# SWISS-PROT:P35908 in Mus musculus

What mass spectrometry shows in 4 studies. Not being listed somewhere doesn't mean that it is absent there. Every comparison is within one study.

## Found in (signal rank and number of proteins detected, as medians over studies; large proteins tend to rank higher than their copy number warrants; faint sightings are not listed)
• hippocampal neurons | no. 320 of 8000 (1 study)
• muscle stem cells | no. 2800 of 6900 (1 study)

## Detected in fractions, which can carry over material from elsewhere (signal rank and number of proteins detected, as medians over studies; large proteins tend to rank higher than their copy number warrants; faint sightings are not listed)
• cancer-associated fibroblasts, culture medium | no. 350 of 3400 (1 study)

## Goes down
• mouse EPP2 pancreatic cancer cells with doxycycline-induced Cas9; Ctu1 knockout vs control, both with 50 nM rapamycin: 2-fold (n=5)
• mouse EPP2 pancreatic cancer cells with doxycycline-induced Cas9; Elp3 knockout vs control, both with 50 nM rapamycin: 1.8-fold (n=5)